Dusp14 (Dual specificity protein phosphatase 14), Mus musculus

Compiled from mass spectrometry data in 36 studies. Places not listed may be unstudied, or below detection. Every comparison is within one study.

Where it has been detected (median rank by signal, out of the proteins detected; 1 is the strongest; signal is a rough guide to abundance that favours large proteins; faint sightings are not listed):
saliva	no. 400 of 2700 (1 study)
skin	no. 640 of 2600 (3 studies, 540 to 2500)
MIN6 cells	no. 1200 of 8300 (1 study)
paw skin	no. 1300 of 6900 (2 studies, 1100 to 1500)
forepaw	no. 740 of 1800 (1 study)
back skin dermis	no. 900 of 1900 (1 study)
1-cell embryo	no. 1700 of 2500 (1 study)
cerebral cortex	no. 3100 of 7100 (2 studies, 2900 to 3400)
MII oocytes	no. 2900 of 5200 (2 studies, 2300 to 3400)
late 1-cell embryo	no. 2900 of 5200 (2 studies, 2500 to 3300)
cortex	no. 3400 of 6700 (1 study)
hippocampus	no. 3600 of 6800 (3 studies, 3600 to 4300)
embryonic fibroblasts	no. 3900 of 6700 (4 studies, 2600 to 4600)
mini-oocytes	no. 3800 of 6000 (1 study)
sciatic nerve	no. 4300 of 7200 (3 studies, 3000 to 4400)
lung	no. 4700 of 8500 (4 studies, 2700 to 5300)
lung adenocarcinoma cells	no. 3800 of 5500 (1 study)
primary neurons	no. 5700 of 9200 (1 study)

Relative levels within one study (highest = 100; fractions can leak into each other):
paw skin 100, sciatic nerve 26, dorsal root ganglion 6, dorsal spinal cord 4
fractions of 4T1 cells: small extracellular vesicles 100, blebbisomes 23, large extracellular vesicles 17, motile vesicles 15, down to 2800 g pellet 12

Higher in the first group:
brain of C57BL/6J mice; 4 weeks vs 1 week of age: 5.9-fold (n=9)
mouse Hepa1-6 hepatoma cells; 6-AN/Cys@ZIF-8 (24 h) vs untreated: 1.8-fold (n=4)
cultured mouse keratinocytes co-cultured with dermal fibroblasts; Foxn1 overexpression vs GFP control, both in normoxia: 2.9-fold
cultured mouse keratinocytes co-cultured with dermal fibroblasts; Foxn1 overexpression vs GFP control, both in hypoxia: 2.1-fold
mouse kidney medullary (KM) cells; ethanol vs untreated, in Bbs4 knockout cells: quantified only in Bbs4 KO EtOH (n=3)

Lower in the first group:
mouse embryonic fibroblasts and early iPSC colonies during reprogramming with Yamanaka factors; CYLD-deficient vs wild-type, day 4 of reprogramming: 2.1-fold (n=3)
cultured early preimplantation embryos of mice; cycloheximide (9 h) vs untreated (9 h): 2.7-fold (n=2)
cultured early preimplantation embryos of mice; cycloheximide (12 h) vs untreated (12 h): 2.8-fold (n=2)
mouse embryonic fibroblasts with wild-type eIF2α (S/S); 200 nM halofuginone (5 h) vs untreated, in eIF2α S/S cells: 1.6-fold (n=2)
mouse embryonic fibroblasts with non-phosphorylatable eIF2α (S51A, A/A); 200 nM halofuginone (5 h) vs untreated, in eIF2α A/A cells: 1.9-fold (n=2)
lung of adult C57BL/6J mice; bleomycin (21 days) vs PBS, in wild type: 1.4-fold (n=3)
sciatic nerve of 4-week-old male mice; spared nerve injury vs sham surgery, 14 days after: 1.5-fold (n=6)
sorted male germ cells from mouse testis; zygotene vs leptotene spermatocytes: 1.6-fold (n=3)

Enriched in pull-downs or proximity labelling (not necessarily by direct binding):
biotinylated proteins captured from hippocampal CA1 pyramidal neurons of mice; PSD95 intrabody-TurboID vs control TurboID: quantified only in PSD95-TurboID (n=4)

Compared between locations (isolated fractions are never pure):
extracellular vesicles from mouse 4T1 breast cancer cells; MoVes vs small EVs: 5.5-fold lower (n=3)
Mus musculus nuclear extract; lung vs liver, ZT7: quantified only in Lung ZT7 (n=3)
Mus musculus nuclear extract; lung vs liver, ZT10: quantified only in Lung ZT10 (n=3)